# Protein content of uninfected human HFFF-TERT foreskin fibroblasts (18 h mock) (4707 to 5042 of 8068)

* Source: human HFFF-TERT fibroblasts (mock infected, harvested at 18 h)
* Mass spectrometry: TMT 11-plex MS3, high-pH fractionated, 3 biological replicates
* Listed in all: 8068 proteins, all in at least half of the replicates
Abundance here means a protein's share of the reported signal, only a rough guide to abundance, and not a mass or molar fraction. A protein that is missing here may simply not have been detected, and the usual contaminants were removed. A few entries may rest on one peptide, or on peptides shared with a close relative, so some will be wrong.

KCTD5 (BTB/POZ domain-containing protein KCTD5): 37 ppm; YIPF3 (Protein YIPF3): 37 ppm; SELENOM (Selenoprotein M): 37 ppm; SENP3 (Sentrin-specific protease 3): 37 ppm; SSU72 (RNA polymerase II subunit A C-terminal domain phosphatase SSU72): 37 ppm; CRLF3 (Cytokine receptor-like factor 3): 37 ppm; STX2 (Syntaxin-2): 37 ppm; CCNA2 (Cyclin-A2): 37 ppm; MTX3 (Metaxin-3): 37 ppm; PHC3 (Polyhomeotic-like protein 3): 37 ppm; MAD2L1 (Mitotic spindle assembly checkpoint protein MAD2A): 37 ppm; LAMA1 (Laminin subunit alpha-1): 37 ppm; SARS2 (Serine--tRNA ligase, mitochondrial): 37 ppm; CERCAM (Inactive glycosyltransferase 25 family member 3): 36 ppm; CEBPB (CCAAT/enhancer-binding protein beta): 36 ppm; ATF2 (Cyclic AMP-dependent transcription factor ATF-2): 36 ppm; PTRHD1 (Putative peptidyl-tRNA hydrolase PTRHD1): 36 ppm.
MAP3K3 (Mitogen-activated protein kinase kinase kinase 3): 36 ppm; KDM4B (Lysine-specific demethylase 4B): 36 ppm; POMGNT1 (Protein O-linked-mannose beta-1,2-N-acetylglucosaminyltransferase 1): 36 ppm; RSRC1 (Serine/Arginine-related protein 53): 36 ppm; PHKA2 (Phosphorylase b kinase regulatory subunit alpha, liver isoform): 36 ppm; NR2C2 (Nuclear receptor subfamily 2 group C member 2): 36 ppm; GTF2E1 (General transcription factor IIE subunit 1): 36 ppm; CNOT11 (CCR4-NOT transcription complex subunit 11): 36 ppm; ANKRD26 (Ankyrin repeat domain-containing protein 26): 36 ppm; BRD7 (Bromodomain-containing protein 7): 36 ppm; SAP30BP (SAP30-binding protein): 36 ppm; NAA30 (N-alpha-acetyltransferase 30): 36 ppm; ERCC2 (General transcription and DNA repair factor IIH helicase subunit XPD): 36 ppm; PTGR2 (Prostaglandin reductase 2): 36 ppm; PYGO2 (Pygopus homolog 2): 36 ppm; NDUFB5 (NADH dehydrogenase [ubiquinone] 1 beta subcomplex subunit 5, mitochondrial): 36 ppm; BRD1 (Bromodomain-containing protein 1): 36 ppm.
GUK1 (Guanylate kinase): 36 ppm; MSTO1 (Protein misato homolog 1): 36 ppm; ATP9A (Probable phospholipid-transporting ATPase IIA): 36 ppm; GPR107 (Protein GPR107): 36 ppm, detected in 2 of 3; ZNF292 (Zinc finger protein 292): 36 ppm; RPS6KA6 (Ribosomal protein S6 kinase alpha-6): 36 ppm; GALM (Galactose mutarotase): 36 ppm; MRPL17 (Large ribosomal subunit protein bL17m): 36 ppm; WIPF1 (WAS/WASL-interacting protein family member 1): 36 ppm; PKIG (cAMP-dependent protein kinase inhibitor gamma): 36 ppm; CYB5B (Cytochrome b5 type B): 36 ppm; LPCAT4 (Lysophospholipid acyltransferase LPCAT4): 36 ppm; OCC1 (Overexpressed in colon carcinoma 1 protein): 36 ppm; CTBS (Di-N-acetylchitobiase): 36 ppm; GHDC (GH3 domain-containing protein): 36 ppm; PLAUR (Urokinase plasminogen activator surface receptor): 36 ppm; RGS19 (Regulator of G-protein signaling 19): 36 ppm.
LIN7C (Protein lin-7 homolog C): 36 ppm; NT5C3B (7-methylguanosine phosphate-specific 5'-nucleotidase): 36 ppm; B4GALT4 (Beta-1,4-galactosyltransferase 4): 36 ppm; MANBAL (Protein MANBAL): 36 ppm; TRIM24 (Transcription intermediary factor 1-alpha): 36 ppm; METTL26 (Methyltransferase-like 26): 36 ppm; CCNH (Cyclin-H): 36 ppm; PKMYT1 (Membrane-associated tyrosine- and threonine-specific cdc2-inhibitory kinase): 36 ppm; UBL7 (Ubiquitin-like protein 7): 36 ppm; CHCHD2 (Coiled-coil-helix-coiled-coil-helix domain-containing protein 2): 36 ppm; MED14 (Mediator of RNA polymerase II transcription subunit 14): 36 ppm; DHRS7B (Dehydrogenase/reductase SDR family member 7B): 36 ppm; NFKBIE (NF-kappa-B inhibitor epsilon): 36 ppm; DTWD1 (tRNA-uridine aminocarboxypropyltransferase 1): 36 ppm; HACD2 (Very-long-chain (3R)-3-hydroxyacyl-CoA dehydratase 2): 35 ppm; DHRS4 (Dehydrogenase/reductase SDR family member 4): 35 ppm; THADA (tRNA (32-2'-O)-methyltransferase regulator THADA): 35 ppm.
QTRT2 (Queuine tRNA-ribosyltransferase accessory subunit 2): 35 ppm; MTSS2 (Protein MTSS 2): 35 ppm; OBI1 (ORC ubiquitin ligase 1): 35 ppm; FAS (Tumor necrosis factor receptor superfamily member 6): 35 ppm; NDEL1 (Nuclear distribution protein nudE-like 1): 35 ppm; PSMG2 (Proteasome assembly chaperone 2): 35 ppm; TARS2 (Threonine--tRNA ligase, mitochondrial): 35 ppm; SERPINB7 (Serpin B7): 35 ppm; PPP1R37 (Protein phosphatase 1 regulatory subunit 37): 35 ppm; BLOC1S3 (Biogenesis of lysosome-related organelles complex 1 subunit 3): 35 ppm; AAAS (Aladin): 35 ppm; AGA (N(4)-(beta-N-acetylglucosaminyl)-L-asparaginase): 35 ppm; FGD1 (FYVE, RhoGEF and PH domain-containing protein 1): 35 ppm; FLI1 (Friend leukemia integration 1 transcription factor): 35 ppm; GPSM2 (G-protein-signaling modulator 2): 35 ppm; CDC42EP2 (Cdc42 effector protein 2): 35 ppm; ARL2 (ADP-ribosylation factor-like protein 2): 35 ppm.
APBB2 (Amyloid beta precursor protein binding family B member 2): 35 ppm; MMTAG2 (Multiple myeloma tumor-associated protein 2): 35 ppm; ADIRF (Adipogenesis regulatory factor): 35 ppm; DMAP1 (DNA methyltransferase 1-associated protein 1): 35 ppm; GPATCH2 (G patch domain-containing protein 2): 35 ppm; STIM2 (Stromal interaction molecule 2): 35 ppm; BRPF1 (Peregrin): 35 ppm; NFIX (Nuclear factor 1 X-type): 35 ppm; TAF7 (Transcription initiation factor TFIID subunit 7): 35 ppm; ICAM5 (Intercellular adhesion molecule 5): 35 ppm; TMEM30A (Cell cycle control protein 50A): 35 ppm; DNAJC25 (DnaJ homolog subfamily C member 25): 35 ppm; ACOT13 (Acyl-coenzyme A thioesterase 13): 35 ppm; TCF4 (Transcription factor 4): 35 ppm; NAPRT (Nicotinate phosphoribosyltransferase): 35 ppm; ANAPC5 (Anaphase-promoting complex subunit 5): 35 ppm; SMG7 (Nonsense-mediated mRNA decay factor SMG7): 35 ppm.
HAUS2 (HAUS augmin-like complex subunit 2): 35 ppm; PIH1D1 (PIH1 domain-containing protein 1): 35 ppm; HDHD5 (Haloacid dehalogenase-like hydrolase domain-containing 5): 35 ppm; CIC (Protein capicua homolog): 35 ppm; CHD1L (Chromodomain-helicase-DNA-binding protein 1-like): 35 ppm; SNRPD1 (Small nuclear ribonucleoprotein Sm D1): 35 ppm; BRCC3 (Lys-63-specific deubiquitinase BRCC36): 35 ppm; POLR2G (DNA-directed RNA polymerase II subunit RPB7): 35 ppm; LENG8 (Leukocyte receptor cluster member 8): 35 ppm; DENND4C (DENN domain-containing protein 4C): 35 ppm; ANGPTL4 (Angiopoietin-related protein 4): 35 ppm; THOC6 (THO complex subunit 6): 35 ppm; AKR1C1 (Aldo-keto reductase family 1 member C1): 35 ppm; KCTD3 (BTB/POZ domain-containing protein KCTD3): 35 ppm; C18orf21 (UPF0711 protein C18orf21): 35 ppm; POLRMT (DNA-directed RNA polymerase, mitochondrial): 35 ppm; MED27 (Mediator of RNA polymerase II transcription subunit 27): 35 ppm.
DIPK2A (Divergent protein kinase domain 2A): 35 ppm; RAP2B (Ras-related protein Rap-2b): 35 ppm; OSTM1 (Osteopetrosis-associated transmembrane protein 1): 35 ppm; POLR3D (DNA-directed RNA polymerase III subunit RPC4): 35 ppm; GAB1 (GRB2-associated-binding protein 1): 35 ppm; VAMP2 (Vesicle-associated membrane protein 2): 35 ppm; CDKN1B (Cyclin-dependent kinase inhibitor 1B): 35 ppm; KIAA0586 (Protein TALPID3): 35 ppm; AK6 (Adenylate kinase isoenzyme 6): 35 ppm; GPD1L (Glycerol-3-phosphate dehydrogenase 1-like protein): 34 ppm; PRMT9 (Protein arginine N-methyltransferase 9): 34 ppm; C2orf49 (Ashwin): 34 ppm; TMEM11 (Transmembrane protein 11, mitochondrial): 34 ppm; AURKA (Aurora kinase A): 34 ppm; WIPF2 (WAS/WASL-interacting protein family member 2): 34 ppm; FBXO28 (F-box only protein 28): 34 ppm; DEGS1 (Sphingolipid delta(4)-desaturase DES1): 34 ppm.
RBMS1 (RNA-binding motif, single-stranded-interacting protein 1): 34 ppm; DAAM2 (Disheveled-associated activator of morphogenesis 2): 34 ppm, detected in 2 of 3; PRKAB2 (5'-AMP-activated protein kinase subunit beta-2): 34 ppm; GABARAPL2 (Gamma-aminobutyric acid receptor-associated protein-like 2): 34 ppm; DYNLT1 (Dynein light chain Tctex-type 1): 34 ppm; ARL6 (ADP-ribosylation factor-like protein 6): 34 ppm; DPP8 (Dipeptidyl peptidase 8): 34 ppm; PPP2R2B (Serine/threonine-protein phosphatase 2A 55 kDa regulatory subunit B beta isoform): 34 ppm; AGAP3 (Arf-GAP with GTPase, ANK repeat and PH domain-containing protein 3): 34 ppm; GTF2A2 (Transcription initiation factor IIA subunit 2): 34 ppm; RSL24D1 (Probable ribosome biogenesis protein RLP24): 34 ppm; SCLY (Selenocysteine lyase): 34 ppm; ANTXR2 (Anthrax toxin receptor 2): 34 ppm; SCUBE3 (Signal peptide, CUB and EGF-like domain-containing protein 3): 34 ppm; CRIP2 (Cysteine-rich protein 2): 34 ppm; COA3 (Cytochrome c oxidase assembly factor 3 homolog, mitochondrial): 34 ppm; GTF2H3 (General transcription factor IIH subunit 3): 34 ppm.
GIGYF1 (GRB10-interacting GYF protein 1): 34 ppm; MPZL1 (Myelin protein zero-like protein 1): 34 ppm; DCXR (L-xylulose reductase): 34 ppm, detected in 2 of 3; MROH1 (Maestro heat-like repeat-containing protein family member 1): 34 ppm; AFG1L (AFG1-like ATPase): 34 ppm; CLPTM1L (Lipid scramblase CLPTM1L): 34 ppm; PREB (Guanine nucleotide-exchange factor SEC12): 34 ppm; TTI1 (TELO2-interacting protein 1 homolog): 34 ppm; GPRASP2 (G-protein coupled receptor-associated sorting protein 2): 34 ppm; SCRN2 (Secernin-2): 34 ppm; P4HTM (Transmembrane prolyl 4-hydroxylase): 34 ppm; ATXN3 (Ataxin-3): 34 ppm; ZDHHC13 (Palmitoyltransferase ZDHHC13): 34 ppm; CDK9 (Cyclin-dependent kinase 9): 34 ppm; CWF19L2 (CWF19-like protein 2): 34 ppm; FERMT1 (Fermitin family homolog 1): 34 ppm; SDF2L1 (Stromal cell-derived factor 2-like protein 1): 34 ppm.
TOP3B (DNA topoisomerase 3-beta-1): 34 ppm; FAM162A (Protein FAM162A): 34 ppm; ZCCHC9 (Zinc finger CCHC domain-containing protein 9): 34 ppm; LRRC42 (Leucine-rich repeat-containing protein 42): 34 ppm; NUBP1 (Cytosolic Fe-S cluster assembly factor NUBP1): 34 ppm; NEPRO (Nucleolus and neural progenitor protein): 34 ppm; TRMT61A (tRNA (adenine(58)-N(1))-methyltransferase catalytic subunit TRMT61A): 34 ppm; SLC16A7 (Monocarboxylate transporter 2): 34 ppm; RANBP6 (Ran-binding protein 6): 34 ppm; PNPLA8 (Calcium-independent phospholipase A2-gamma): 34 ppm; ELF1 (ETS-related transcription factor Elf-1): 34 ppm; UBE2G1 (Ubiquitin-conjugating enzyme E2 G1): 34 ppm; APLF (Aprataxin and PNK-like factor): 34 ppm; AASS (Alpha-aminoadipic semialdehyde synthase, mitochondrial): 34 ppm; MRPL4 (Large ribosomal subunit protein uL4m): 34 ppm; ATPAF1 (ATP synthase mitochondrial F1 complex assembly factor 1): 34 ppm; UQCC2 (Ubiquinol-cytochrome c reductase complex assembly factor 2): 34 ppm.
FNTB (Protein farnesyltransferase subunit beta): 34 ppm; SKA2 (Spindle and kinetochore-associated protein 2): 33 ppm; STEEP1 (STING ER exit protein): 33 ppm; PEF1 (Peflin): 33 ppm; ZNF521 (Zinc finger protein 521): 33 ppm; SLC25A10 (Mitochondrial dicarboxylate carrier): 33 ppm; TRIM65 (E3 ubiquitin-protein ligase TRIM65): 33 ppm; ANAPC10 (Anaphase-promoting complex subunit 10): 33 ppm; HS2ST1 (Heparan sulfate 2-O-sulfotransferase 1): 33 ppm; PHF10 (PHD finger protein 10): 33 ppm; POLR3E (DNA-directed RNA polymerase III subunit RPC5): 33 ppm; XPO6 (Exportin-6): 33 ppm; RASSF1 (Ras association domain-containing protein 1): 33 ppm; PCGF2 (Polycomb group RING finger protein 2): 33 ppm; GALNT10 (Polypeptide N-acetylgalactosaminyltransferase 10): 33 ppm; NHEJ1 (Non-homologous end-joining factor 1): 33 ppm; CTU2 (Cytoplasmic tRNA 2-thiolation protein 2): 33 ppm.
UBE3B (Ubiquitin-protein ligase E3B): 33 ppm; SPOUT1 (28S rRNA (uridine-N(3))-methyltransferase): 33 ppm; CLK1 (Dual specificity protein kinase CLK1): 33 ppm; PJA2 (E3 ubiquitin-protein ligase Praja-2): 33 ppm; TIMM9 (Mitochondrial import inner membrane translocase subunit Tim9): 33 ppm; PTP4A1 (Protein tyrosine phosphatase type IVA 1): 33 ppm; R3HCC1L (Coiled-coil domain-containing protein R3HCC1L): 33 ppm; PHF20L1 (PHD finger protein 20-like protein 1): 33 ppm; XPNPEP3 (Xaa-Pro aminopeptidase 3): 33 ppm; TOPBP1 (DNA topoisomerase 2-binding protein 1): 33 ppm; KHDRBS3 (KH domain-containing, RNA-binding, signal transduction-associated protein 3): 33 ppm; NDUFAF1 (Complex I intermediate-associated protein 30, mitochondrial): 33 ppm; UBAC1 (Ubiquitin-associated domain-containing protein 1): 33 ppm; CHEK2 (Serine/threonine-protein kinase Chk2): 33 ppm; PAAF1 (Proteasomal ATPase-associated factor 1): 33 ppm; WDR81 (WD repeat-containing protein 81): 33 ppm; TVP23B (Golgi apparatus membrane protein TVP23 homolog B): 33 ppm.
DAXX (Death domain-associated protein 6): 33 ppm; ZFYVE9 (Zinc finger FYVE domain-containing protein 9): 33 ppm; NBR1 (Next to BRCA1 gene 1 protein): 33 ppm; ADGRA2 (Adhesion G protein-coupled receptor A2): 33 ppm; CDCA3 (Cell division cycle-associated protein 3): 33 ppm; MAN1B1 (Endoplasmic reticulum mannosyl-oligosaccharide 1,2-alpha-mannosidase): 33 ppm; NAPB (Beta-soluble NSF attachment protein): 33 ppm; LIX1L (LIX1-like protein): 33 ppm; PLCH1 (1-phosphatidylinositol 4,5-bisphosphate phosphodiesterase eta-1): 33 ppm; TCF12 (Transcription factor 12): 33 ppm; BLOC1S6 (Biogenesis of lysosome-related organelles complex 1 subunit 6): 33 ppm; L3MBTL3 (Lethal(3)malignant brain tumor-like protein 3): 33 ppm; ADCY9 (Adenylate cyclase type 9): 33 ppm; OCIAD2 (OCIA domain-containing protein 2): 33 ppm; MSI2 (RNA-binding protein Musashi homolog 2): 33 ppm; MRPL21 (Large ribosomal subunit protein bL21m): 33 ppm; ALKBH3 (Alpha-ketoglutarate-dependent dioxygenase alkB homolog 3): 33 ppm.
BAD (Bcl2-associated agonist of cell death): 33 ppm; CEP135 (Centrosomal protein of 135 kDa): 33 ppm; RSRC2 (Arginine/serine-rich coiled-coil protein 2): 33 ppm; ZNF22 (Zinc finger protein 22): 33 ppm; ING1 (Inhibitor of growth protein 1): 33 ppm; MEN1 (Menin): 33 ppm; IMPACT (Protein IMPACT): 33 ppm; RIOX2 (Ribosomal oxygenase 2): 33 ppm; MYEF2 (Myelin expression factor 2): 33 ppm; JUND (Transcription factor JunD): 33 ppm; DSE (Dermatan-sulfate epimerase): 33 ppm; MRPL53 (Large ribosomal subunit protein mL53): 32 ppm; RAB22A (Ras-related protein Rab-22A): 32 ppm; STX8 (Syntaxin-8): 32 ppm; YIPF5 (Protein YIPF5): 32 ppm; SLC38A2 (Sodium-coupled neutral amino acid symporter 2): 32 ppm; RPS29 (Small ribosomal subunit protein uS14): 32 ppm.
WWP2 (NEDD4-like E3 ubiquitin-protein ligase WWP2): 32 ppm; BUD23 (18S rRNA (guanine-N(7))-methyltransferase): 32 ppm; GLRX (Glutaredoxin-1): 32 ppm; ZBTB8OS (Protein archease): 32 ppm; OSGEP (tRNA N6-adenosine threonylcarbamoyltransferase): 32 ppm; NOL7 (U3 small nucleolar RNA-associated protein NOL7): 32 ppm; SUDS3 (Sin3 histone deacetylase corepressor complex component SDS3): 32 ppm; PHRF1 (PHD and RING finger domain-containing protein 1): 32 ppm; NAB2 (NGFI-A-binding protein 2): 32 ppm; MRPL49 (Large ribosomal subunit protein mL49): 32 ppm; TMSB10 (Thymosin beta-10): 32 ppm; NDUFAF4 (NADH dehydrogenase [ubiquinone] 1 alpha subcomplex assembly factor 4): 32 ppm; MTARC2 (Mitochondrial amidoxime reducing component 2): 32 ppm; PFKFB3 (6-phosphofructo-2-kinase/fructose-2,6-bisphosphatase 3): 32 ppm; RASA4B (Ras GTPase-activating protein 4B): 32 ppm; CTSV (Cathepsin L2): 32 ppm; NCAPH2 (Condensin-2 complex subunit H2): 32 ppm.
FBXO11 (F-box only protein 11): 32 ppm; OXA1L (Mitochondrial inner membrane protein OXA1L): 32 ppm; IFT172 (Intraflagellar transport protein 172 homolog): 32 ppm; RAB43 (Ras-related protein Rab-43): 32 ppm; SEMA5A (Semaphorin-5A): 32 ppm; ZFP36L1 (mRNA decay activator protein ZFP36L1): 32 ppm; GNPDA2 (Glucosamine-6-phosphate deaminase 2): 32 ppm; PDRG1 (p53 and DNA damage-regulated protein 1): 32 ppm; TFE3 (Transcription factor E3): 32 ppm; CSGALNACT2 (Chondroitin sulfate N-acetylgalactosaminyltransferase 2): 32 ppm; MRPL20 (Large ribosomal subunit protein bL20m): 32 ppm; QSER1 (Glutamine and serine-rich protein 1): 32 ppm; ST7 (Suppressor of tumorigenicity 7 protein): 32 ppm; RAB30 (Ras-related protein Rab-30): 32 ppm; KIF22 (Kinesin-like protein KIF22): 32 ppm; CHD6 (Chromodomain-helicase-DNA-binding protein 6): 32 ppm; TTPAL (Alpha-tocopherol transfer protein-like): 32 ppm.
GLCE (D-glucuronyl C5-epimerase): 32 ppm; SLC44A1 (Choline transporter-like protein 1): 32 ppm; PCCB (Propionyl-CoA carboxylase beta chain, mitochondrial): 32 ppm; SLC7A1 (High affinity cationic amino acid transporter 1): 32 ppm; SIK3 (Serine/threonine-protein kinase SIK3): 32 ppm; CDS2 (Phosphatidate cytidylyltransferase 2): 32 ppm; PCIF1 (mRNA (2'-O-methyladenosine-N(6)-)-methyltransferase): 32 ppm; HMG20B (SWI/SNF-related matrix-associated actin-dependent regulator of chromatin subfamily E member 1-related): 32 ppm; GALNT4 (Polypeptide N-acetylgalactosaminyltransferase 4): 32 ppm; TRPM4 (Transient receptor potential cation channel subfamily M member 4): 32 ppm; TMEM245 (Transmembrane protein 245): 32 ppm; BCL7C (B-cell CLL/lymphoma 7 protein family member C): 32 ppm; ARMC9 (LisH domain-containing protein ARMC9): 32 ppm; SYNJ2BP (Synaptojanin-2-binding protein): 32 ppm; TMEM115 (Transmembrane protein 115): 32 ppm; DCBLD1 (Discoidin, CUB and LCCL domain-containing protein 1): 32 ppm; MRPL10 (Large ribosomal subunit protein uL10m): 32 ppm.
RPIA (Ribose-5-phosphate isomerase): 32 ppm; TSPAN6 (Tetraspanin-6): 32 ppm; L3HYPDH (Trans-3-hydroxy-L-proline dehydratase): 32 ppm; SMYD3 (Histone-lysine N-methyltransferase SMYD3): 32 ppm; BORCS6 (BLOC-1-related complex subunit 6): 32 ppm; BOLA3 (BolA-like protein 3): 32 ppm; ARMC10 (Armadillo repeat-containing protein 10): 32 ppm; ATRN (Attractin): 32 ppm; ARHGAP23 (Rho GTPase-activating protein 23): 32 ppm; GET4 (Golgi to ER traffic protein 4 homolog): 32 ppm; COPRS (Coordinator of PRMT5 and differentiation stimulator): 32 ppm; IFT20 (Intraflagellar transport protein 20 homolog): 32 ppm; EIF1AD (Probable RNA-binding protein EIF1AD): 32 ppm; HMG20A (High mobility group protein 20A): 31 ppm; FTL (Ferritin light chain): 31 ppm; ACACB (Acetyl-CoA carboxylase 2): 31 ppm; DPP7 (Dipeptidyl peptidase 2): 31 ppm.
ALPL (Alkaline phosphatase, tissue-nonspecific isozyme): 31 ppm; CRTC3 (CREB-regulated transcription coactivator 3): 31 ppm; PRR12 (Proline-rich protein 12): 31 ppm; WDR19 (WD repeat-containing protein 19): 31 ppm; ATF7 (Cyclic AMP-dependent transcription factor ATF-7): 31 ppm; TRMU (Mitochondrial tRNA-specific 2-thiouridylase 1): 31 ppm; WIPI2 (WD repeat domain phosphoinositide-interacting protein 2): 31 ppm; FAM20B (Glycosaminoglycan xylosylkinase): 31 ppm; MTMR12 (Myotubularin-related protein 12): 31 ppm; NDUFA5 (NADH dehydrogenase [ubiquinone] 1 alpha subcomplex subunit 5): 31 ppm; JMJD6 (Bifunctional arginine demethylase and lysyl-hydroxylase JMJD6): 31 ppm; HDAC4 (Histone deacetylase 4): 31 ppm; LMBRD2 (G-protein coupled receptor-associated protein LMBRD2): 31 ppm.